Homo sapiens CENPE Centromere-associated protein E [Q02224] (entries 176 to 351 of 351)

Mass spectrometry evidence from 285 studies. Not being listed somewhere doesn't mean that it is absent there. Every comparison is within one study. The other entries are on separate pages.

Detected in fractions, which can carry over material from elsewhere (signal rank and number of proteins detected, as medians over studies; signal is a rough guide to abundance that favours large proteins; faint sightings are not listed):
* skin fibroblasts, extracellular vesicles  #74 of 520 (1 study)
* fibroblasts, organelles  #320 of 6700 (1 study)
* MRC-5 cells, membranes  #190 of 870 (1 study)
* Huh7 cells, cytoplasm  #590 of 5700 (1 study)
* Jurkat cells, extracellular vesicles  #530 of 4600 (1 study)
* MDA-MB-231 cells, mitochondria  #420 of 2100 (1 study)
* fibroblasts, nucleus (Homo sapiens with Murine respirovirus)  #890 of 6600 (1 study)
* fibroblasts, nucleus  #920 of 6600 (1 study)
* stem cells from human exfoliated deciduous teeth, culture medium  #540 of 2100 (1 study)
* fibroblasts, cytosol (Homo sapiens with Murine respirovirus)  #940 of 5900 (1 study)
* HEK293T cells, microsomes  #1000 of 6400 (1 study)
* fibroblasts, cytosol  #990 of 6100 (1 study)
* MCF-12F cells, mitochondria  #590 of 2100 (1 study)
* dental pulp stem cells, culture medium  #650 of 2300 (1 study)
* Huh7 cells, nucleus  #1200 of 4200 (1 study)

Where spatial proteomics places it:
* cytosol, including cytoskeleton  HCC827 cells
* nucleus  U2OS cells
* cytosol  NCI-H2009 cells
* microtubule cytoskeleton  HEK293 cells

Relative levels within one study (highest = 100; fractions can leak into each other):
* HCC1937 cells 100, HCC1954 cells 85, BT-549 cells 78, HCC1569 cells 68, down to MCF7 cells 47
* HCC38 cells 100, MDA-MB-157 cells 77, CAL-51 cells 70, SUM149PT cells 70, down to HCC1419 cells 41
* HCC1937 cells 100, MDA-MB-453 cells 80, MDA-MB-231 cells 70, HCC1599 cells 58, down to HCC2157 cells 34
* induced pluripotent stem cells 100, embryoid bodies 66, foreskin fibroblasts 32
* SET-2 cells 100, ML-2 cells 84, THP-1 cells 74, NB4 cells 65, down to KG-1 cells 43
* COR-L24 cells 100, KYSE-270 cells 43, SU.86.86 cells 40, TT cells 9
* HEK293T cells 100, RPE1 cells 87, U2OS cells 68, HCT116 cells 35
* BLM cells 100, K562 cells 58, LPS141 cells 50, Jurkat cells 41, down to MCF7 cells 16
* fractions of HEK293T cells: whole 100, microsomes 61, REEP5-positive ER membrane vesicles 54

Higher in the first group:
* dBET6-resistant vs parental — human A1847 ovarian cancer cells — 1.5x (n=4)
* riboflavin-deficient vs 1 µM riboflavin medium, 144 h — human A375 melanoma cells — 2.5x (n=5)
* TGS1 knockdown vs control shRNA — human acute myeloid leukaemia cells — 1.6x (n=3)
* EBV infection (2 days) vs uninfected — primary B cells isolated from human peripheral blood and cultured — 1.5x (n=3)
* EBV infection (4 days) vs uninfected — primary B cells isolated from human peripheral blood and cultured — 5.6x (n=3)
* EBV infection (7 days) vs uninfected — primary B cells isolated from human peripheral blood and cultured — 4.1x (n=3)
* EBV infection (14 days) vs uninfected — primary B cells isolated from human peripheral blood and cultured — 3.7x (n=3)
* EBV infection (28 days) vs uninfected — primary B cells isolated from human peripheral blood and cultured — 3.8x (n=3)
* Sendai virus (8 h) vs uninfected — human fibroblast cells — 1.3x (n=2)
* auxin-induced UPF1 depletion (6 h) vs DMSO — human HCT116 cells with auxin-inducible degron-tagged UPF1 — 1.9x (n=4)
* auxin-induced UPF1 depletion (12 h) vs DMSO — human HCT116 cells with auxin-inducible degron-tagged UPF1 — 2.8x (n=3)
* auxin-induced UPF1 depletion (15 h) vs DMSO — human HCT116 cells with auxin-inducible degron-tagged UPF1 — 2.9x (n=5)
* auxin-induced UPF1 depletion (18 h) vs DMSO — human HCT116 cells with auxin-inducible degron-tagged UPF1 — 2.5x (n=5)
* auxin-induced UPF1 depletion (24 h) vs DMSO — human HCT116 cells with auxin-inducible degron-tagged UPF1 — 3.4x (n=4)
* heat shock vs control — crude chromatin fraction of human HEK293 cells — 1.7x (n=3)
* KRAS G13D vs wild-type KRAS expression — human HEK293 Flp-In T-REx cells with tetracycline-induced KRAS-APEX2 fusion — 1.8x (n=3)
* MLN4924 (2 µM, 24 h) vs DMSO — human HEK293T cells — 3.1x (n=3)
* chronic heat stress 39 °C for 1 day vs 37 °C, Hsp90α knockout — human HEK293T cells — 1.5x (n=3)
* MG132 vs DMSO in complete medium — human HEK293T cells — 4.6x (n=4)
* MG132 vs DMSO in cysteine-free medium — human HEK293T cells — 1.6x (n=4)
* elesclomol with CuCl2 vs vehicle (DMSO) — human HT-1080 fibrosarcoma cells — 1.4x (n=3)
* NCGC-6782 (1 µM, 24 h) vs DMSO — human HT-1080 cells — 3.7x (n=4)
* 6 h (S phase) vs 0 h after release from palbociclib arrest — human hTERT-RPE-1 cells synchronised with palbociclib — 1.8x (n=2)
* 10 h (G2) vs 0 h after release from palbociclib arrest — human hTERT-RPE-1 cells synchronised with palbociclib — 3x (n=2)
* 15 h (M/early G1) vs 0 h after release from palbociclib arrest — human hTERT-RPE-1 cells synchronised with palbociclib — 3.7x (n=2)
* 8 uM Bortezomib (4 h) vs untreated, proliferative cells — human IMR90 lung fibroblasts — 1.8x (n=4)
* 8 uM Bortezomib (4 h) vs untreated, senescent cells — human IMR90 lung fibroblasts — 1.8x (n=4)
* erdafitinib-resistant vs parental — human JMSU1 bladder cancer cells — 2.8x (n=3)
* pitavastatin (24 h) vs DMSO, in BRAF-inhibitor resistant cells — human K029A melanoma cells — 1.4x (n=3)
* chronic BRAF-inhibitor resistant vs parental, both DMSO-treated — human K029A melanoma cells — 1.3x (n=3)
* pitavastatin plus GGPP vs pitavastatin alone, in BRAF-inhibitor resistant cells — human K029A melanoma cells — 1.6x (n=3)
* pitavastatin (24 h) vs DMSO, in LacZ-expressing cells — chronically BRAF-inhibitor adapted human K029A melanoma cells — 1.7x (n=3)
* squamous cell carcinoma vs adenocarcinoma — early-stage non-small cell lung cancer tumours — 1.4x (n=32)
* large cell carcinoma vs adenocarcinoma — early-stage non-small cell lung cancer tumours — 1.4x (n=22)
* large cell neuroendocrine carcinoma vs adenocarcinoma — early-stage non-small cell lung cancer tumours — 1.7x (n=10)
* cisplatin-resistant vs cisplatin-sensitive — human MDA-MB-231 triple-negative breast cancer cells — 1.9x (n=3)
* talazoparib (50 nM, 48 h) vs DMSO — human MEL202 uveal melanoma cells with SF3B1 R625G mutation — 1.4x (n=3)
* prostratin vs untreated — human U1 promonocytic cells latently infected with HIV-1 — 1.3x (n=3)

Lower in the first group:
* 6 Gy irradiation (48 h) vs untreated, in PBRM1 knockout cells — human 1BR3-hTERT immortalized fibroblasts — 2.8x (n=2)
* vemurafenib (24 h) vs untreated — human A375 melanoma cells — 1.7x (n=3)
* gefitinib (48 h) vs untreated, both with control siRNA — human A431 epidermoid carcinoma cells — 1.5x (n=3)
* gefitinib (48 h) vs untreated, both with BCL6 siRNA — human A431 epidermoid carcinoma cells — 1.3x (n=3)
* A. baumannii outer membrane vesicles (100 μg/ml, 3 h) vs PBS — human A549 lung epithelial cells — 1.3x (n=5)
* cortical organoids (IDMA medium) vs undifferentiated iPSCs — 10-week cortical organoids differentiated from human induced pluripotent stem cells vs human induced pluripotent stem cells (UCLiOO017-A-1 line) — quantified only in iPSC (n=3)
* Torin vs DMSO — cultured human cells (FamC set) — 1.9x (n=4)
* Torin vs DMSO — cultured human cells (FamB set) — 1.8x (n=4)
* embryoid bodies vs iPSCs — embryoid bodies differentiated from human hi12 iPSCs vs human hi12 induced pluripotent stem cells — 1.5x (n=3)
* embryoid body differentiation vs undifferentiated stem cells — embryoid bodies differentiated from human H9 embryonic stem cells vs human H9 embryonic stem cells — 1.4x (n=3)
* embryoid body differentiation vs undifferentiated stem cells — embryoid bodies differentiated from human HS980 embryonic stem cells vs human HS980 embryonic stem cells — 1.7x (n=3)
* orthochromatic stage vs polychromatophilic stage — FACS-sorted erythroid cells from in vitro differentiation of human CD34+ hematopoietic stem and progenitor cells — 3x (n=4)
* YRDC knockdown vs control knockdown, both in high threonine medium — human GSC456 glioblastoma stem cells — 1.3x (n=4)
* gefitinib-resistant HCC827/GR vs parental HCC827 — human HCC827 lung adenocarcinoma cells — quantified only in HCC827 parental (n=3)
* BI03058451 (1 µM, 24 h) vs DMSO — human HEK293 cells — 1.5x (n=3)
* cycloheximide (100 µg/ml, 24 h) vs DMSO — human HEK293 cells — 1.4x (n=3)
* CC-885 (1 µM, 24 h) vs DMSO — human HEK293 cells — 1.5x (n=3)
* cysteine-free medium vs complete medium (24 h) — human HEK293T cells — 2.1x (n=4)
* narciclasine (24 h) vs DMSO — human HMC3 microglial cells — 2.1x (n=3)
* Torin2 (24 h) vs DMSO — human HMC3 microglial cells — 1.5x (n=3)
* RSL3 vs vehicle (DMSO) — human HT-1080 fibrosarcoma cells — 1.5x (n=3)
* PHD2 and GSTP1 double knockout vs control — human HT29 colorectal cancer cells — 2.2x (n=3)
* 10 mM FAC with copper vs untreated — human Huh7 hepatoma cells — 1.6x (n=4)
* replicative senescent vs proliferative — NP-40-insoluble fraction of human IMR90 lung fibroblasts — 3.2x (n=4)
* replicative senescent vs proliferative, both ATP-supplemented — NP-40-insoluble fraction of human IMR90 lung fibroblasts — 3.1x (n=4)
* Inflachromene (5 days) vs untreated — proliferative early-passage human IMR90 lung fibroblasts — quantified only in untreated (n=3)
* DMAG-17 (3 days) vs untreated — proliferative early-passage human IMR90 lung fibroblasts — 2.3x (n=3)
* serum starvation (0.01% FBS, 1 day) vs complete medium — proliferative early-passage human IMR90 lung fibroblasts — quantified only in untreated (n=3)
* replicative senescence vs proliferative cells — human IMR90 lung fibroblasts — 1.7x (n=4)
* induced hepatocytes vs iPSCs, both control — induced hepatocytes differentiated from human iPSCs in culture vs human induced pluripotent stem cells — quantified only in iPSC control (n=5)
* Ngn2-induced neurons (18 days) vs hiPSCs — human hiPSC-derived Ngn2-induced neurons vs human hiPSCs — 20x (n=2)
* day 2 vs day 0 of neuronal differentiation — H9 human embryonic stem cells differentiating into induced neurons by NGN2 induction — 1.6x (n=2)
* day 4 vs day 0 of neuronal differentiation — H9 human embryonic stem cells differentiating into induced neurons by NGN2 induction — 3.2x (n=2)
* day 6 vs day 0 of neuronal differentiation — H9 human embryonic stem cells differentiating into induced neurons by NGN2 induction — 2.9x (n=2)
* day 8 vs day 0 of neuronal differentiation — H9 human embryonic stem cells differentiating into induced neurons by NGN2 induction — 3.8x (n=2); this study has 2 more such comparisons
* day 7 of neuronal induction vs undifferentiated iPSCs — human iPSC-derived cells carrying doxycycline-inducible NGN2, cultured feeder-free — quantified only in iPSC (n=3)
* day 14 of neuronal induction vs undifferentiated iPSCs — human iPSC-derived cells carrying doxycycline-inducible NGN2, cultured feeder-free — 3.3x (n=3)
* day 17 of differentiation vs day 0 — human induced pluripotent stem cells differentiated into keratinocytes in culture — 3.2x (n=5)
* day 1 vs day 0 of doxycycline-induced NGN3 differentiation — human NGN3-inducible iPSC-derived neurons (NGN3m line) differentiated in culture — 1.6x (n=3)
* day 3 vs day 0 of doxycycline-induced NGN3 differentiation — human NGN3-inducible iPSC-derived neurons (NGN3m line) differentiated in culture — 1.6x (n=3)
* day 5 vs day 0 of doxycycline-induced NGN3 differentiation — human NGN3-inducible iPSC-derived neurons (NGN3m line) differentiated in culture — quantified only in Day 0 (n=3)
* day 5 vs day 3 of doxycycline-induced NGN3 differentiation — human NGN3-inducible iPSC-derived neurons (NGN3m line) differentiated in culture — quantified only in Day 3 (n=3)
* day 17 of differentiation vs day 0 iPSCs — human Ff-I01 iPSCs differentiated into hepatocyte-like cells in 2D culture — 10x (n=2)
* differentiation day 1 (24 h) vs proliferating myoblasts (day -1) — immortalized human KM155C25 skeletal muscle satellite cells — 2.5x (n=3)
* compound T (48 h) vs DMSO — human LNCaP cells — 5.2x (n=3)
* CD44 siRNA knockdown vs control — human MDA-MB-231 breast cancer cells — 1.5x (n=3)
* palbociclib (7 days) vs DMSO, in serum-containing medium — human MDA-MB-231 breast cancer cells — 2.7x (n=2)
* palbociclib (7 days) vs DMSO, serum-free medium for the last 24 h — human MDA-MB-231 breast cancer cells — 2x (n=3)
* radioresistant vs parental (radiosensitive) — human MDA-MB-231 triple-negative breast cancer cells — 8.4x (n=3)
* palbociclib (24 h) vs DMSO — human MM.1S multiple myeloma cells — 2x (n=2)
* YKL-06-102 (24 h) vs DMSO — human MM.1S multiple myeloma cells — 1.8x (n=2)
* E14 (1 µM, 18 h) vs DMSO — human MM.1S multiple myeloma cells — 3.1x (n=4)
* IFN-γ (24 h) vs no IFN-γ, both with negative control siRNA — human NCI-H1944 lung adenocarcinoma cells — 1.3x (n=3)
* IFN-γ (48 h) vs no IFN-γ, both with negative control siRNA — human NCI-H1944 lung adenocarcinoma cells — 1.6x (n=3)
* IFN-γ (24 h) vs no IFN-γ, both with PTP4A1 siRNA — human NCI-H1944 lung adenocarcinoma cells — 1.6x (n=3)
* IFN-γ (48 h) vs no IFN-γ, both with PTP4A1 siRNA — human NCI-H1944 lung adenocarcinoma cells — 2x (n=3)
* EZH2 inhibitor vs DMSO — human OCI-Ly18 diffuse large B cell lymphoma cells — 4.4x (n=4)
* doxycycline-induced CDS2 knockout vs DMSO vehicle — human OMM2.5 uveal melanoma cells expressing Cas9 with a doxycycline-inducible CDS2 sgRNA — 2x (n=3)
* RMC-7977 (24 h) vs DMSO — human PANC-1 pancreatic cancer cells — 2.4x (n=3)
* RMC-7977 (168 h) vs DMSO — human PANC-1 pancreatic cancer cells — 3.1x (n=3)
* 500 nM brequinar (7 days) vs DMSO — human PaTu-8902 pancreatic cancer cells — 1.4x (n=3)
* 5 uM brequinar (7 days) vs DMSO — human PaTu-8902 pancreatic cancer cells — 1.4x (n=3)
* 5 uM brequinar (24 h) vs DMSO — human PaTu-8988T pancreatic cancer cells — 2.4x (n=3)
* compound T (48 h) vs DMSO — human PC3 cells — 2x (n=3)
* ZNF217 knockout vs wild type — human RC-K8 lymphoma cell clones — 1.4x (n=4)
* differentiation for 10 days vs undifferentiated, wild type — human SH-SY5Y neuroblastoma cells — quantified only in WT undifferentiated (n=3)
* EZH2 inhibitor vs DMSO — human SU-DHL-6 diffuse large B cell lymphoma cells — 3.6x (n=4)
* hypoxia vs normoxia, both at pH 6.4 — human SW1222 colorectal cancer cells — 2.9x (n=3)
* acidic pH 6.4 vs pH 7.4, both in hypoxia — human SW1222 colorectal cancer cells — 2.3x (n=3)
* chronic vs acute stimulation at day 6 — in vitro stimulated primary human T cells — 4.6x (n=3)
* chronic vs acute stimulation at day 8 — in vitro stimulated primary human T cells — 3.8x (n=3)
* 2% DMSO vs N2B27 medium without DMSO — human naive pluripotent stem cells differentiated in 2D culture toward trophectoderm — 1.7x
* H2O2 (60 min) vs untreated — chromatin fraction of human U2OS cells — quantified only in untreated (n=4)

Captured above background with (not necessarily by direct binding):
* TurboID-SCAPER pull-down vs untagged cells, both with combretastatin A4 — streptavidin pull-downs of biotinylated proteins from human Flp-In T-REx HEK293 cells — 2.1x (n=2)
* FLAG-SCRIB pull-down vs control pull-down — anti-FLAG pull-downs from human HEK293T cells — quantified only in SCRIB bait (n=9)
* organic solvent extraction followed by Ti4+-IMAC capture vs total cell lysate — human 293T cells — quantified only in Ti4+-IMAC capture (n=3)
* anti-GFP vs anti-IgG pull-down, cells expressing GFP-SPP — immunoprecipitates from human HEK293T cells — quantified only in anti-GFP, GFP-SPP (n=3)
* anti-GFP vs anti-IgG pull-down, cells expressing mRFP-Q74 and GFP — immunoprecipitates from human HEK293T cells — quantified only in anti-GFP, Q74+GFP (n=3)
* anti-GFP vs anti-IgG pull-down, cells expressing mRFP-Q74 and GFP-SPP — immunoprecipitates from human HEK293T cells — quantified only in anti-GFP, Q74+SPP (n=3)
* miniTurbo-mCherry-p62 proximity labelling vs mCherry-p62 without miniTurbo — streptavidin pull-downs of biotinylated proteins from human RPE1 cells stably expressing mCherry-p62 — 3.9x (n=4)

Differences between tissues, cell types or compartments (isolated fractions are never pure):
* anion exchange late peak vs protein extract — guanidine-HCl extracts of thoracic aortic aneurysm tissue from patients — 9.1x lower (n=4)
* fibroblasts vs iPSCs — Homo sapiens — 3.1x lower (n=3)
* foreskin fibroblasts vs HS980 embryonic stem cells — Homo sapiens — 1.5x lower (n=3)
* immortalized HCMEC/D3 cells vs primary HBMVEC — Homo sapiens — 2.7x higher (n=3)
* microsomes vs cell lysate — human HEK293T cells expressing cleavable epitope-tagged REEP5 — 1.7x lower (n=3)
* microsomes vs cell lysate — human HEK293T cells expressing cleavable epitope-tagged SEC61b — 1.5x lower (n=3)
* 30,000 g pellet vs 10,000 g pellet — extracellular vesicles from conditioned medium of human Jurkat cells — 2.7x lower (n=3)
* 100,000 g pellet vs 10,000 g pellet — extracellular vesicles from conditioned medium of human Jurkat cells — 15x lower (n=3)
* nucleus vs cytosol — human neural stem cells — 1.7x lower (n=4)
* RKO cells vs iPSCs — Homo sapiens — 1.7x lower (n=3)

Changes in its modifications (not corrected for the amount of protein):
* K2617 acetylation (Q02224): MS-275 (3 µM, 24 h) vs untreated — human HAP1 cells — 1.3x higher (n=3)
* S2605 phosphorylation (Q02224): 30 min anti-IgM stimulation vs unstimulated, both with DMSO solvent — human BL-2 Burkitt lymphoma cells — 4x lower (n=2)
* S2608 phosphorylation (Q02224): 30 min anti-IgM stimulation vs unstimulated, both with DMSO solvent — human BL-2 Burkitt lymphoma cells — 1.4x lower (n=2)
* S2639 phosphorylation (Q02224): erdafitinib-resistant vs parental — human JMSU1 bladder cancer cells — 3.2x higher (n=3)
* S2639 phosphorylation (Q02224): cisplatin for 24 h vs untreated, V5-CT45 cells — human OVCAR5 ovarian cancer cells — 3.3x lower (n=4)
* S2639 phosphorylation (Q02224): copanlisib (24 h) vs vehicle control (24 h) — human pancreatic ductal adenocarcinoma cells — 2x lower (n=3)
* S2639 phosphorylation (Q02224): copanlisib plus subasumstat (24 h) vs vehicle control (24 h) — human pancreatic ductal adenocarcinoma cells — 2.1x lower (n=3)
* S2639 phosphorylation (Q02224): LB-100 (4 µM, 12 h) vs untreated — human SW-480 colorectal adenocarcinoma cells — 2.1x higher (n=4)
* S2649 and/or S2651 phosphorylation (Q02224): USP7 inhibitor (4 h) vs untreated — human retinal pigment epithelial cells — 1.5x higher (n=2)
* S2649 and/or S2651 phosphorylation (Q02224): okadaic acid vs untreated — human retinal pigment epithelial cells — 1.4x higher (n=3)
* S2651 phosphorylation (Q02224): 30 min anti-IgM stimulation vs unstimulated, both with DMSO solvent — human BL-2 Burkitt lymphoma cells — 2.7x higher (n=2)
* S2651 phosphorylation (Q02224): 10% serum (10 min) vs untreated — human cardiac myocytes (HCM) in culture — 5.8x higher (n=4)
* S2651 phosphorylation (Q02224): 10% serum (10 min) vs untreated — human DLD-1 cells — 7.8x lower (n=4)
* S2651 phosphorylation (Q02224): 10% serum (10 min) vs untreated — human HaCaT cells — 4.5x higher (n=4)
* S2651 phosphorylation (Q02224): 10% serum (10 min) vs untreated — human ML-1 cells — 2.8x higher (n=4)
* S2651 phosphorylation (Q02224): cisplatin for 24 h vs untreated, V5 control cells — human OVCAR5 ovarian cancer cells — 5.1x lower (n=4)
* S2651 phosphorylation (Q02224): cisplatin for 24 h vs untreated, V5-CT45 cells — human OVCAR5 ovarian cancer cells — 7.5x lower (n=4)
* S2654 phosphorylation (Q02224): 30 min anti-IgM stimulation vs unstimulated, both with DMSO solvent — human BL-2 Burkitt lymphoma cells — 1.4x lower (n=2)
* S2654 phosphorylation (Q02224): copanlisib (24 h) vs vehicle control (24 h) — human pancreatic ductal adenocarcinoma cells — 3.4x lower (n=3)
* S2654 phosphorylation (Q02224): copanlisib plus subasumstat (24 h) vs vehicle control (24 h) — human pancreatic ductal adenocarcinoma cells — 3.2x lower (n=3)